## Small-molecule composition of WM3311 human melanoma xenograft tumours in mice on a control diet

Tumours from the BRAF/NRAS wild-type human melanoma line WM3311 were grown in immunocompromised mice on a control diet. After harvest they were snap-frozen and extracted for a targeted panel of polar metabolites, bile acids and fatty acids.

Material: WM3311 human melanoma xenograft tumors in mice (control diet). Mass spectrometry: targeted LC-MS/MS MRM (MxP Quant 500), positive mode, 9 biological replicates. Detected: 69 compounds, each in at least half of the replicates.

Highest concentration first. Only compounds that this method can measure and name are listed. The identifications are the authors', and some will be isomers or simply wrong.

| rank | metabolite | detected in |
| --- | --- | --- |
| 1 | Lactic acid | 9/9 |
| 2 | Glutamic acid | 9/9 |
| 3 | Alanine | 9/9 |
| 4 | Taurine | 9/9 |
| 5 | Aspartic acid | 9/9 |
| 6 | Glycine | 9/9 |
| 7 | Proline | 9/9 |
| 8 | Glutamine | 9/9 |
| 9 | Threonine | 9/9 |
| 10 | Valine | 9/9 |
| 11 | Serine | 9/9 |
| 12 | Tyrosine | 9/9 |
| 13 | Leucine | 9/9 |
| 14 | Lysine | 9/9 |
| 15 | Cysteine | 9/9 |
| 16 | Citrulline | 9/9 |
| 17 | Methionine | 9/9 |
| 18 | Asparagine | 9/9 |
| 19 | Phenylalanine | 9/9 |
| 20 | Succinic acid | 9/9 |
| 21 | Isoleucine | 9/9 |
| 22 | Histidine | 9/9 |
| 23 | Oleic acid | 9/9 |
| 24 | Choline | 9/9 |
| 25 | Tryptophan | 9/9 |
| 26 | Arginine | 9/9 |
| 27 | trans-4-Hydroxyproline | 9/9 |
| 28 | Creatinine | 9/9 |
| 29 | Hypoxanthine | 9/9 |
| 30 | 2-Aminobutyric acid | 9/9 |
| 31 | Ornithine | 9/9 |
| 32 | Betaine | 9/9 |
| 33 | 2-Aminoadipic acid | 9/9 |
| 34 | beta-Alanine | 9/9 |
| 35 | 3-Hydroxyglutaric acid | 9/9 |
| 36 | Arachidonic acid | 9/9 |
| 37 | Xanthine | 9/9 |
| 38 | Spermidine | 9/9 |
| 39 | Linoleic acid | 9/9 |
| 40 | FA 20:2 | 9/9 |
| 41 | 1-Methylhistidine | 9/9 |
| 42 | FA 21:1 | 9/9 |
| 43 | Homocysteine | 9/9 |
| 44 | Spermine | 9/9 |
| 45 | Putrescine | 9/9 |
| 46 | Methionine sulfoxide | 9/9 |
| 47 | Histamine | 9/9 |
| 48 | DHA | 9/9 |
| 49 | Sarcosine | 9/9 |
| 50 | 3-Methylhistidine | 9/9 |
| 51 | GABA | 9/9 |
| 52 | Dimethylarginine | 9/9 |
| 53 | Proline betaine | 9/9 |
| 54 | Anserine | 9/9 |
| 55 | cis-Aconitic acid | 9/9 |
| 56 | Carnosine | 9/9 |
| 57 | Indoxyl sulfate | 9/9 |
| 58 | 5-Aminopentanoic acid | 9/9 |
| 59 | Eicosatrienoic acid | 9/9 |
| 60 | p-Cresol sulfate | 9/9 |
| 61 | SDMA | 9/9 |
| 62 | Homoarginine | 9/9 |
| 63 | Serotonin | 9/9 |
| 64 | Phenylacetylglycine | 9/9 |
| 65 | Taurocholic acid | 9/9 |
| 66 | Cystine | 8/9 |
| 67 | Tauromuricholic acid | 9/9 |
| 68 | 3-Aminobutyric acid | 9/9 |
| 69 | Taurodeoxycholic acid | 9/9 |

Lactic acid leads, followed by glutamic acid, alanine, taurine and aspartic acid, consistent with tumour tissue that relies heavily on glycolysis and amino acid metabolism. Trace bile acids likely come from mouse blood within the tumour.